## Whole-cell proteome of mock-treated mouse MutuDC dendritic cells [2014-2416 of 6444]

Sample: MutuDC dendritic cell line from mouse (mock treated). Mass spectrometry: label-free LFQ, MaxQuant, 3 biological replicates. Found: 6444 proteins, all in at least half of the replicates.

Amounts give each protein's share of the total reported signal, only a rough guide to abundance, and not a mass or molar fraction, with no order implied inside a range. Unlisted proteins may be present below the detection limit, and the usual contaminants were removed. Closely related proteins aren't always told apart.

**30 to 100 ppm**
• Aaas
• Abhd12
• Abi1
• Abraxas2
• Acap2
• Acot8
• Acsf3
• Acyp1
• Add3
• Afg2a
• Afg3l1
• Ahcyl2
• Akr7a2
• Aldh3b1
• Anln
• Antxr2
• Apbb1ip
• Apeh
• Apool
• Arglu1
• Arhgap5
• Arid1b
• Armc8
• Arsb
• Asap1
• Asb2
• Atp6v1e1
• Atp8a1
• Atxn2
• Babam1
• Bcap29
• Bola2
• Brd7
• Bub1b
• Bysl
• Cadm1
• Casp7
• Ccdc12
• Ccdc22
• Ccdc47
• Ccna2
• Cdc16
• Cdc23
• Cdca8
• Cdh17
• Cdk4
• Cep55
• Cers2
• Chaf1a
• Chaf1b
• Chd1
• Ciao1
• Cip2a
• Cisd2
• Cit
• Clasp2
• Clip2
• Clns1a
• Clptm1
• Clpx
• Cluh
• Cmas
• Cnot10
• Cnp
• Cnpy4
• Cops7b
• Cops8
• Coro2a
• Cpne1
• Creb1
• Ctbp2
• Ctdp1
• Ctr9
• Cul4a
• Cux1
• Cwc15
• Cyfip2
• Cyld
• Dbt
• Dctn4
• Ddhd2
• Ddx20
• Ddx41
• Ddx56
• Degs1
• Dennd4b
• Dhrs7
• Dhx30
• Dna2
• Dnaja3
• Dnajc10
• Dnttip2
• Dpysl5
• Dr1
• Dst
• Dtymk
• Ebp
• Eci2
• Ehmt2
• Eif2b5
• Eif4a2
• Epb41
• Epha2
• Exoc4
• Exoc8
• Exosc7
• Fads2
• Faf1
• Fam114a2
• Fam98b
• Farp2
• Fcho2
• Fgd3
• Fhl3
• Fhod1
• Fmr1
• Fnta
• Fth1
• Ftl1
• Fxr2
• Gabpa
• Galnt1
• Gar1
• Gatd3
• Gdi1
• Gipc1
• Glb1
• Glo1
• Gmppb
• Gng12
• Gnl2
• Gns
• Gpd1l
• Gpsm3
• Gramd1b
• Gsk3b
• Gtf2b
• Gys1
• Hdac2
• Hdac6
• Heatr5b
• Hgs
• Hltf
• Hm13
• Hmbs
• Hspa1a/Hspa1b
• Hypk
• Idh3g
• Ino80
• IntS13
• Ints4
• Irag2
• Itga5
• Itgb7
• Jmjd1c
• Kdm2a
• Kpna1
• Lamtor3
• Lin7c
• Lipe
• Lrch4
• Lsm14a
• Ltn1
• Luc7l
• Ly86
• Lypla2
• Maea
• Map2k6
• Mat2b
• Max
• Med14
• Melk
• Memo1
• Mesd
• Mgat2
• Mix23
• Mms19
• Mob4
• Mocs3
• Morf4l1
• Morf4l2
• Mphosph10
• Mrpl37
• Mrps22
• Mrps35
• Msmo1
• Msto1
• Mtarc2
• Mtatp8
• Mtco1
• Mtmr12
• Mtor
• Myo5a
• Myo6
• Naa25
• Ncapg2
• Ncoa3
• Ncoa5
• Ncstn
• Ndc1
• Ndufa5
• Ndufa6
• Ndufa8
• Ndufa9
• Ndufb10
• Ndufs3
• Ndufs4
• Nek7
• Nek9
• Nelfb
• Nhlrc2
• Nhp2
• Nipsnap2
• Nit1
• Nln
• Nmd3
• Noc2l
• Nop14
• Notch2
• Npm3
• Nqo2
• Nrbp1
• Nsa2
• Nt5c2
• Nubp1
• Nubp2
• Nudcd1
• Nup188
• Nup35
• Osbpl9
• Pacs1
• Papss1
• Parvg
• Pbdc1
• Pcnt
• Pdcd10
• Pde12
• Pdxdc1
• Pelp1
• Pex19
• Pgrmc1
• Pgrmc2
• Phip
• Pi4ka
• Piezo1
• Pigs
• Pik3cd
• Pin4
• Pip4k2c
• Plbd2
• Plcb3
• Pmvk
• Pnpt1
• Pogz
• Pold2
• Pold3
• Pole
• Polr1a
• Polr1c
• Polr2e
• Polr2h
• Pot1
• Ppfibp1
• Ppil1
• Ppil4
• Ppm1a
• Ppp1cb
• Ppp1cc
• Ppp1r10
• Ppp1r14b
• Ppp1r21
• Ppp1r8
• Ppp2r1b
• Ppp3r1
• Ppp6c
• Ppp6r2
• Prc1
• Prim1
• Prkag1
• Prkcb
• Prpf38b
• Psmb6
• Psme3ip1
• Psmg1
• Psmg3
• Pstpip2
• Ptk2
• Ptpn1
• Ptpn7
• Pus1
• Rab3gap2
• Rab7b
• Rab8b
• Racgap1
• Rad23a
• Rae1
• Rasa4
• Rbbp6
• Rbm27
• Rbm4
• Rbm5
• Rbx1
• Ric8a
• Rin3
• Rnf114
• Rnf2
• Rnps1
• Rpa2
• Rreb1
• Rrp1b
• RtcA
• Sbno1
• Scarb2
• Scly
• Sdad1
• Sdf4
• Sec16a
• Sec62
• Seh1l
• Setd2
• Sfr1
• Sfswap
• Sh3glb2
• Shcbp1
• Slc25a1
• Smarcb1
• Smc5
• Smc6
• Smndc1
• Snap29
• Snf8
• Snrpg
• Sp100
• Srp14
• Srpra
• Stag2
• Strn3
• Stt3b
• Synrg
• Sypl1
• Tbce
• Tbl2
• Tbrg4
• Themis2
• Thoc6
• Thumpd1
• Timm8b
• Timm9
• Tiprl
• Tnfaip2
• Tnfaip8
• Tnfaip8l2
• Tns3
• Toe1
• Tom1
• Topbp1
• Trafd1
• Trappc12
• Trim33
• Trmt1
• Trmt2a
• Trnt1
• Tsfm
• Tubb3
• Tubg1/Tubg2
• Txndc12
• Uap1
• Uba5
• Ubl5
• Ubr7
• Ubxn4
• Ufc1
• Unc45a
• Urb1
• Usp19
• Utp18
• Utp4
• Vat1
• Virma
• Vma22
• Vps11
• Vps18
• Vps28
• Vps35l
• Vps4a
• Wasf2
• Washc4
• Washc5
• Wdfy1
• Wdr37
• Wdr46
• Wdr77
• Wdr82
• Wdr91
• Wtap
• Xrn1
• Znf385a
• Znf609
• Znf622
• Znfx1
• Zng1
• Znrd2
• Zpr1